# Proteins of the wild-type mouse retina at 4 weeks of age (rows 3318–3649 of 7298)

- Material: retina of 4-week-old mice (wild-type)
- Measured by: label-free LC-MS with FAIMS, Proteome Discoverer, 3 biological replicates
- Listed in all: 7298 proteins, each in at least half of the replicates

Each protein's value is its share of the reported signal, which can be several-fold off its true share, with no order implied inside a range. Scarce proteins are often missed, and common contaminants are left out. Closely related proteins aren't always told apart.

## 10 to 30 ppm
gene name	accession	protein name
Acp2	P24638	Lysosomal acid phosphatase
Ago3	Q8CJF9	Protein argonaute-3
Alk	P97793	ALK tyrosine kinase receptor
Ankle2	Q6P1H6	Ankyrin repeat and LEM domain-containing protein 2
Ap3s2	Q8BSZ2	AP-3 complex subunit sigma-2
Ap4e1	Q80V94	AP-4 complex subunit epsilon-1
Arl13b	Q640N2	ADP-ribosylation factor-like protein 13B
Atpaf1	Q811I0	ATP synthase mitochondrial F1 complex assembly factor 1
Atrn	Q9WU60	Attractin
Cbr3	Q8K354	Carbonyl reductase [NADPH] 3
Ccdc25	Q78PG9	Coiled-coil domain-containing protein 25
Cd200	O54901	OX-2 membrane glycoprotein
Cdadc1	Q8BMD5	Cytidine and dCMP deaminase domain-containing protein 1
Cdk14	O35495	Cyclin-dependent kinase 14
Chd1l	Q9CXF7	Chromodomain-helicase-DNA-binding protein 1-like
Cisd3	B1AR13	CDGSH iron-sulfur domain-containing protein 3, mitochondrial
Cox7a2	P48771	Cytochrome c oxidase subunit 7A2, mitochondrial
Cpd	O89001	Carboxypeptidase D
Crat	P47934	Carnitine O-acetyltransferase
Csnk1d	Q9DC28	Casein kinase I isoform delta
Cyld	Q80TQ2	Ubiquitin carboxyl-terminal hydrolase CYLD
Dcun1d2	Q8BZJ7	DCN1-like protein 2
Dennd10	Q9D8N2	DENN domain-containing protein 10
Dennd5a	Q6PAL8	DENN domain-containing protein 5A
Dhx40	Q6PE54	Probable ATP-dependent RNA helicase DHX40
Dync2i1	Q8C761	Cytoplasmic dynein 2 intermediate chain 1
Efnb1	P52795	Ephrin-B1
Entpd2	O55026	Ectonucleoside triphosphate diphosphohydrolase 2
Erlec1	Q8VEH8	Endoplasmic reticulum lectin 1
Fam120b	Q6RI63	Constitutive coactivator of peroxisome proliferator-activated receptor gamma
Fbxo6	Q9QZN4	F-box only protein 6
Flad1	Q8R123	FAD synthase
Frmpd1	A2AKB4	FERM and PDZ domain-containing protein 1
Gabrb2	P63137	Gamma-aminobutyric acid receptor subunit beta-2
Gpr108	Q91WD0	Protein GPR108
Gria4	Q9Z2W8	Glutamate receptor 4
Gsdme	Q9Z2D3	Gasdermin-E
Hdac11	Q91WA3	Histone deacetylase 11
Hdac4	Q6NZM9	Histone deacetylase 4
Hectd3	Q3U487	E3 ubiquitin-protein ligase HECTD3
Hmgcl	P38060	Hydroxymethylglutaryl-CoA lyase, mitochondrial
Hnrnpc	Q9Z204	Heterogeneous nuclear ribonucleoproteins C1/C2
Insr	P15208	Insulin receptor
Itpr1	P11881	Inositol 1,4,5-trisphosphate-gated calcium channel ITPR1
Ivns1abp	Q920Q8	Influenza virus NS1A-binding protein homolog
Kbtbd4	Q8R179	Kelch repeat and BTB domain-containing protein 4
Kcnc1	P15388	Voltage-gated potassium channel KCNC1
Kras	P32883	GTPase KRas
Krt8	P11679	Keratin, type II cytoskeletal 8
Lrrc57	Q9D1G5	Leucine-rich repeat-containing protein 57
Lsm2	O35900	U6 snRNA-associated Sm-like protein LSm2
Mak	Q04859	Serine/threonine-protein kinase MAK
Map4k2	Q61161	Mitogen-activated protein kinase kinase kinase kinase 2
Map4k5	Q8BPM2	Mitogen-activated protein kinase kinase kinase kinase 5
Meak7	Q8K0P3	MTOR-associated protein MEAK7
Med1	Q925J9	Mediator of RNA polymerase II transcription subunit 1
Mios	Q8VE19	GATOR2 complex protein MIOS
Mlycd	Q99J39	Malonyl-CoA decarboxylase, mitochondrial
Mob1b	Q8BPB0	MOB kinase activator 1B
Mon1b	Q8BMQ8	Vacuolar fusion protein MON1 homolog B
Mpp7	Q8BVD5	MAGUK p55 subfamily member 7
Mtap	Q9CQ65	S-methyl-5'-thioadenosine phosphorylase
Nck1	Q99M51	SH2/SH3 adapter protein Nck1
Ndst1	Q3UHN9	Bifunctional heparan sulfate N-deacetylase/N-sulfotransferase 1
Nek7	Q9ES74	Serine/threonine-protein kinase Nek7
Nfia	Q02780	Nuclear factor 1 A-type
Nlgn4l	B0F2B4	Neuroligin 4-like
Nos1	Q9Z0J4	Nitric oxide synthase 1
Nup107	Q8BH74	Nuclear pore complex protein Nup107
Nup214	Q80U93	Nuclear pore complex protein Nup214
Oxa1l	Q8BGA9	Mitochondrial inner membrane protein OXA1L
Parl	Q5XJY4	Presenilin-associated rhomboid-like protein, mitochondrial
Phf14	Q9D4H9	PHD finger protein 14
Pnn	O35691	Pinin
Ppm1f	Q8CGA0	Protein phosphatase 1F
Ppp1r10	Q80W00	Serine/threonine-protein phosphatase 1 regulatory subunit 10
Ppp1r13b	Q62415	Apoptosis-stimulating of p53 protein 1
Ppp2cb	P62715	Serine/threonine-protein phosphatase 2A catalytic subunit beta isoform
Prkag1	O54950	5'-AMP-activated protein kinase subunit gamma-1
Ptpn4	Q9WU22	Tyrosine-protein phosphatase non-receptor type 4
Purg	Q8R4E6	Purine-rich element-binding protein gamma
Qrsl1	Q9CZN8	Glutamyl-tRNA(Gln) amidotransferase subunit A, mitochondrial
Rap1a	P62835	Ras-related protein Rap-1A
Rbm22	Q8BHS3	Pre-mRNA-splicing factor RBM22
Rdh10	Q8VCH7	Retinol dehydrogenase 10
Rhob	P62746	Rho-related GTP-binding protein RhoB
Robo2	Q7TPD3	Roundabout homolog 2
Rps6ka1	P18653	Ribosomal protein S6 kinase alpha-1
Sdad1	Q80UZ2	Protein SDA1 homolog
Sec11c	Q9D8V7	Signal peptidase complex catalytic subunit SEC11C
Skp1	Q9WTX5	S-phase kinase-associated protein 1
Snx19	Q6P4T1	Sorting nexin-19
Spryd4	Q91WK1	SPRY domain-containing protein 4
Stambp	Q9CQ26	STAM-binding protein
Sts	P50427	Steryl-sulfatase
Svop	Q8BFT9	Synaptic vesicle 2-related protein
Tamm41	Q3TUH1	Phosphatidate cytidylyltransferase, mitochondrial
Tbck	Q8BM85	TBC domain-containing protein kinase-like protein
Tbpl1	P62340	TATA box-binding protein-like 1
Tex10	Q3URQ0	Testis-expressed protein 10
Tfam	P40630	Transcription factor A, mitochondrial
Thada	A8C756	tRNA (32-2'-O)-methyltransferase regulator THADA
Tppp3	Q9CRB6	Tubulin polymerization-promoting protein family member 3
Trappc13	Q3TIR1	Trafficking protein particle complex subunit 13
Trappc3	O55013	Trafficking protein particle complex subunit 3
Trpm1	Q2TV84	Transient receptor potential cation channel subfamily M member 1
Ttc39b	Q8BYY4	Tetratricopeptide repeat protein 39B
Ubqln2	Q9QZM0	Ubiquilin-2
Vasp	P70460	Vasodilator-stimulated phosphoprotein
Wdr4	Q9EP82	tRNA (guanine-N(7)-)-methyltransferase non-catalytic subunit WDR4
Wiz	O88286	Protein Wiz
Xiap	Q60989	E3 ubiquitin-protein ligase XIAP
Xrcc1	Q60596	DNA repair protein XRCC1
Ybx1	P62960	Y-box-binding protein 1
Zfpl1	Q9DB43	Zinc finger protein-like 1
Zw10	O54692	Centromere/kinetochore protein zw10 homolog

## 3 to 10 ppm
gene	protein id	protein name
Ablim2	Q8BL65	Actin-binding LIM protein 2
Abraxas2	Q3TCJ1	BRISC complex subunit Abraxas 2
Acads	Q07417	Short-chain specific acyl-CoA dehydrogenase, mitochondrial
Acin1	Q9JIX8	Apoptotic chromatin condensation inducer in the nucleus
Acot1	O55137	Acyl-coenzyme A thioesterase 1
Acot8	P58137	Acyl-coenzyme A thioesterase 8
Actl6b	Q99MR0	Actin-like protein 6B
Adam9	Q61072	Disintegrin and metalloproteinase domain-containing protein 9
Ahdc1	Q6PAL7	Transcription factor Gibbin
Anapc2	Q8BZQ7	Anaphase-promoting complex subunit 2
Angel2	Q8K1C0	Protein angel homolog 2
Anxa3	O35639	Annexin A3
App	P12023	Amyloid-beta precursor protein
Aprt	P08030	Adenine phosphoribosyltransferase
Arglu1	Q3UL36	Arginine and glutamate-rich protein 1
Arhgap23	Q69ZH9	Rho GTPase-activating protein 23
Arhgef40	Q3UPH7	Rho guanine nucleotide exchange factor 40
Armc10	Q9D0L7	Armadillo repeat-containing protein 10
Arpc1b	Q9WV32	Actin-related protein 2/3 complex subunit 1B
Atrx	Q61687	Transcriptional regulator ATRX
Atxn1	P54254	Ataxin-1
Aup1	P70295	Lipid droplet-regulating VLDL assembly factor AUP1
Brf1	Q8CFK2	Transcription factor IIIB 90 kDa subunit
Btbd8	D3YUB6	BTB/POZ domain-containing protein 8
Cacnb3	P54285	Voltage-dependent L-type calcium channel subunit beta-3
Calcoco1	Q8CGU1	Calcium-binding and coiled-coil domain-containing protein 1
Castor2	Q8CAB8	Cytosolic arginine sensor for mTORC1 subunit 2
Cbx3	P23198	Chromobox protein homolog 3
Ccdc126	Q8BIS8	Coiled-coil domain-containing protein 126
Cd81	P35762	CD81 antigen
Cdc42bpg	Q80UW5	Serine/threonine-protein kinase MRCK gamma
Cep290	Q6A078	Centrosomal protein of 290 kDa
Cfdp1	O88271	Craniofacial development protein 1
Cfl2	P45591	Cofilin-2
Cftr	P26361	Cystic fibrosis transmembrane conductance regulator
Chd5	A2A8L1	Chromodomain-helicase-DNA-binding protein 5
Chl1	P70232	Neural cell adhesion molecule L1-like protein
Chn1	Q91V57	N-chimaerin
Clec16a	Q80U30	Protein CLEC16A
Clip2	Q9Z0H8	CAP-Gly domain-containing linker protein 2
Cnnm2	Q3TWN3	Metal transporter CNNM2
Coa7	Q921H9	Cytochrome c oxidase assembly factor 7
Cox6a1	P43024	Cytochrome c oxidase subunit 6A1, mitochondrial
Crkl	P47941	Crk-like protein
Cry2	Q9R194	Cryptochrome-2
Cxxc1	Q9CWW7	CXXC-type zinc finger protein 1
Dars2	Q8BIP0	Aspartate--tRNA ligase, mitochondrial
Dcaf5	Q80T85	DDB1- and CUL4-associated factor 5
Dctn6	Q9WUB4	Dynactin subunit 6
Dennd1a	Q8K382	DENN domain-containing protein 1A
Dennd4b	Q3U1Y4	DENN domain-containing protein 4B
Dennd5b	A2RSQ0	DENN domain-containing protein 5B
Derpc	P0CG14	Decreased expression in renal and prostate cancer protein
Dhx32	Q8BZS9	Putative pre-mRNA-splicing factor ATP-dependent RNA helicase DHX32
Dmwd	Q08274	Dystrophia myotonica WD repeat-containing protein
Dnai7	Q6TDU8	Dynein axonemal intermediate chain 7
Dnaja3	Q99M87	DnaJ homolog subfamily A member 3, mitochondrial
Dpp10	Q6NXK7	Inactive dipeptidyl peptidase 10
Edem3	Q2HXL6	ER degradation-enhancing alpha-mannosidase-like protein 3
Efhd2	Q9D8Y0	EF-hand domain-containing protein D2
Elp4	Q9ER73	Elongator complex protein 4
Emc8	O70378	ER membrane protein complex subunit 8
Epn2	Q8CHU3	Epsin-2
Ercc2	O08811	General transcription and DNA repair factor IIH helicase subunit XPD
Erg28	Q9ERY9	Ergosterol biosynthetic protein 28 homolog
Ergic2	Q9CR89	Endoplasmic reticulum-Golgi intermediate compartment protein 2
Esrrg	P62509	Estrogen-related receptor gamma
Esyt2	Q3TZZ7	Extended synaptotagmin-2
Fam171a2	A2A699	Protein FAM171A2
Fam234a	Q8C0Z1	Protein FAM234A
Fbxo30	Q8BJL1	F-box only protein 30
Fbxo41	Q6NS60	F-box only protein 41
Ferry3	Q91YN0	FERRY endosomal RAB5 effector complex subunit 3
Fgb	Q8K0E8	Fibrinogen beta chain
Fgd4	Q91ZT5	FYVE, RhoGEF and PH domain-containing protein 4
Fibp	Q9JI19	Acidic fibroblast growth factor intracellular-binding protein
Fis1	Q9CQ92	Mitochondrial fission 1 protein
Gabarapl1	Q8R3R8	Gamma-aminobutyric acid receptor-associated protein-like 1
Gabra3	P26049	Gamma-aminobutyric acid receptor subunit alpha-3
Galnt13	Q8CF93	Polypeptide N-acetylgalactosaminyltransferase 13
Gcc1	Q9D4H2	GRIP and coiled-coil domain-containing protein 1
Gdpd5	Q640M6	Glycerophosphodiester phosphodiesterase domain-containing protein 5
Get1	Q8K0D7	Guided entry of tail-anchored proteins factor 1
Gnai1	B2RSH2	Guanine nucleotide-binding protein G(i) subunit alpha-1
Gopc	Q8BH60	Golgi-associated PDZ and coiled-coil motif-containing protein
Gosr2	O35166	Golgi SNAP receptor complex member 2
Gpam	Q61586	Glycerol-3-phosphate acyltransferase 1, mitochondrial
Gpr180	Q8BPS4	Integral membrane protein GPR180
Grm5	Q3UVX5	Metabotropic glutamate receptor 5
Gusb	P12265	Beta-glucuronidase
H2-K1	P01901	H-2 class I histocompatibility antigen, K-B alpha chain
Hat1	Q8BY71	Histone acetyltransferase type B catalytic subunit
Hcn4	O70507	Potassium/sodium hyperpolarization-activated cyclic nucleotide-gated channel 4
Hnmt	Q91VF2	Histamine N-methyltransferase
Inpp5j	P59644	Phosphatidylinositol 4,5-bisphosphate 5-phosphatase A
Inppl1	Q6P549	Phosphatidylinositol 3,4,5-trisphosphate 5-phosphatase 2
Ints1	Q6P4S8	Integrator complex subunit 1
Iqcb1	Q8BP00	IQ calmodulin-binding motif-containing protein 1
Itch	Q8C863	E3 ubiquitin-protein ligase Itchy
Kctd12	Q6WVG3	BTB/POZ domain-containing protein KCTD12
Khdc4	Q3TCX3	KH homology domain-containing protein 4
Khk	P97328	Ketohexokinase
Klhl11	Q8CE33	Kelch-like protein 11
Krit1	Q6S5J6	Krev interaction trapped protein 1
Lactb2	Q99KR3	Endoribonuclease LACTB2
Lage3	Q9CR70	EKC/KEOPS complex subunit Lage3
Larp4b	Q6A0A2	La-related protein 4B
Las1l	A2BE28	Ribosomal biogenesis protein LAS1L
Lrit2	Q6PFC5	Leucine-rich repeat, immunoglobulin-like domain and transmembrane domain-containing protein 2
Lrrk2	Q5S006	Leucine-rich repeat serine/threonine-protein kinase 2
Mapk9	Q9WTU6	Mitogen-activated protein kinase 9
Mavs	Q8VCF0	Mitochondrial antiviral-signaling protein
Mblac2	Q8BL86	Acyl-coenzyme A thioesterase MBLAC2
Med24	Q99K74	Mediator of RNA polymerase II transcription subunit 24
Mgat5	Q8R4G6	Alpha-1,6-mannosylglycoprotein 6-beta-N-acetylglucosaminyltransferase A
Mlst8	Q9DCJ1	Target of rapamycin complex subunit LST8
Mpv17	P19258	Mitochondrial inner membrane protein Mpv17
Mras	O08989	Ras-related protein M-Ras
Mrpl17	Q9D8P4	Large ribosomal subunit protein bL17m
Mvk	Q9R008	Mevalonate kinase
Nacc1	Q7TSZ8	Nucleus accumbens-associated protein 1
Nanp	Q9CPT3	N-acylneuraminate-9-phosphatase
Nek9	Q8K1R7	Serine/threonine-protein kinase Nek9
Nelfcd	Q922L6	Negative elongation factor D
Nfic	P70255	Nuclear factor 1 C-type
Ngef	Q8CHT1	Ephexin-1
Nova1	Q9JKN6	RNA-binding protein Nova-1
Npc1	O35604	NPC intracellular cholesterol transporter 1
Nqo2	Q9JI75	Ribosyldihydronicotinamide dehydrogenase [quinone]
Nr3c1	P06537	Glucocorticoid receptor
Nrf1	Q9WU00	Nuclear respiratory factor 1
Nrm	Q8VC65	Nurim
Nxnl2	Q9D531	Nucleoredoxin-like protein 2
Pak1ip1	Q9DCE5	p21-activated protein kinase-interacting protein 1
Pcdh15	Q99PJ1	Protocadherin-15
Pcid2	Q8BFV2	PCI domain-containing protein 2
Pdk1	Q8BFP9	[Pyruvate dehydrogenase (acetyl-transferring)] kinase isozyme 1, mitochondrial
Pik3cb	Q8BTI9	Phosphatidylinositol 4,5-bisphosphate 3-kinase catalytic subunit beta isoform
Plekha6	Q7TQG1	Pleckstrin homology domain-containing family A member 6
Plgrkt	Q9D3P8	Plasminogen receptor (KT)
Plpp2	Q9DAX2	Phospholipid phosphatase 2
Plppr3	Q7TPB0	Phospholipid phosphatase-related protein type 3
Poldip2	Q91VA6	Polymerase delta-interacting protein 2
Ppef2	O35385	Serine/threonine-protein phosphatase with EF-hands 2
Prex2	Q3LAC4	Phosphatidylinositol 3,4,5-trisphosphate-dependent Rac exchanger 2 protein
Prkaa2	Q8BRK8	5'-AMP-activated protein kinase catalytic subunit alpha-2
Prkra	Q9WTX2	Interferon-inducible double-stranded RNA-dependent protein kinase activator A
Prpsap1	Q9D0M1	Phosphoribosyl pyrophosphate synthase-associated protein 1
Psme3	P61290	Proteasome activator complex subunit 3
Ptpmt1	Q66GT5	Phosphatidylglycerophosphatase and protein-tyrosine phosphatase 1
Ptpn21	Q62136	Tyrosine-protein phosphatase non-receptor type 21
Ptpn9	O35239	Tyrosine-protein phosphatase non-receptor type 9
Ptprs	B0V2N1	Receptor-type tyrosine-protein phosphatase S
Qsox2	Q3TMX7	Sulfhydryl oxidase 2
Rab11fip2	G3XA57	Rab11 family-interacting protein 2
Rab33b	O35963	Ras-related protein Rab-33B
Rab3ip	Q68EF0	Rab-3A-interacting protein
Rap2a	Q80ZJ1	Ras-related protein Rap-2a
Rasa2	P58069	Ras GTPase-activating protein 2
Rbm33	Q9CXK9	RNA-binding protein 33
Rbm7	Q9CQT2	RNA-binding protein 7
Rcn1	Q05186	Reticulocalbin-1
Rfx1	P48377	MHC class II regulatory factor RFX1
Rmc1	Q8VC42	Regulator of MON1-CCZ1 complex
Rps29	P62274	Small ribosomal subunit protein uS14
Rps6kb1	Q8BSK8	Ribosomal protein S6 kinase beta-1
Rtf2	Q99K95	Replication termination factor 2
Rtn4ip1	Q924D0	NAD(P)H oxidoreductase RTN4IP1, mitochondrial
Saal1	Q9D2C2	Protein SAAL1
Sars2	Q9JJL8	Serine--tRNA ligase, mitochondrial
Sat2	Q6P8J2	Thialysine N-epsilon-acetyltransferase
Selenot	P62342	Thioredoxin reductase-like selenoprotein T
Setdb1	O88974	Histone-lysine N-methyltransferase SETDB1
Sgpl1	Q8R0X7	Sphingosine-1-phosphate lyase 1
Sh3glb1	Q9JK48	Endophilin-B1
Slc25a31	Q3V132	ADP/ATP translocase 4
Slc25a44	Q8BGF9	Solute carrier family 25 member 44
Slc30a1	Q60738	Proton-coupled zinc antiporter SLC30A1
Slc30a5	Q8R4H9	Proton-coupled zinc antiporter SLC30A5
Slc38a1	Q8K2P7	Sodium-coupled neutral amino acid symporter 1
Slc7a14	Q8BXR1	Solute carrier family 7 member 14
Slc8a2	Q8K596	Sodium/calcium exchanger 2
Smg8	Q8VE18	Nonsense-mediated mRNA decay factor SMG8
Smg9	Q9DB90	Nonsense-mediated mRNA decay factor SMG9
Srrm1	Q52KI8	Serine/arginine repetitive matrix protein 1
Stub1	Q9WUD1	E3 ubiquitin-protein ligase CHIP
Sugp2	Q8CH09	SURP and G-patch domain-containing protein 2
Sv2c	Q69ZS6	Synaptic vesicle glycoprotein 2C
Tdg	P56581	G/T mismatch-specific thymine DNA glycosylase
Tgm2	P21981	Protein-glutamine gamma-glutamyltransferase 2
Timmdc1	Q8BUY5	Complex I assembly factor TIMMDC1, mitochondrial
Tle4	Q62441	Transducin-like enhancer protein 4
Tmcc1	Q69ZZ6	Transmembrane and coiled-coil domains protein 1
Tmem167a	Q9CR64	Protein kish-A
Tprkb	Q8QZZ7	EKC/KEOPS complex subunit Tprkb
Tra2b	P62996	Transformer-2 protein homolog beta
Trim36	Q80WG7	E3 ubiquitin-protein ligase Trim36
Tsr1	Q5SWD9	Pre-rRNA-processing protein TSR1 homolog
Ttf2	Q5NC05	Transcription termination factor 2
Txn	P10639	Thioredoxin
Ubash3b	Q8BGG7	Ubiquitin-associated and SH3 domain-containing protein B
Ube2j1	Q9JJZ4	Ubiquitin-conjugating enzyme E2 J1
Ulk1	O70405	Serine/threonine-protein kinase ULK1
Unk	Q8BL48	RING finger protein unkempt homolog
Uprt	B1AVZ0	Uracil phosphoribosyltransferase homolog
Urgcp	Q5NCI0	Up-regulator of cell proliferation
Ush2A	Q2QI47	Usherin
Usp46	P62069	Ubiquitin carboxyl-terminal hydrolase 46
Vav3	Q9R0C8	Guanine nucleotide exchange factor VAV3
Vtn	P29788	Vitronectin
Wdr41	Q3UDP0	WD repeat-containing protein 41
Ylpm1	Q9R0I7	YLP motif-containing protein 1
Ythdc2	B2RR83	3'-5' RNA helicase YTHDC2
Zc3h3	Q8CHP0	Zinc finger CCCH domain-containing protein 3
Zmat2	Q9CPW7	Zinc finger matrin-type protein 2
Znf536	Q8K083	Zinc finger protein 536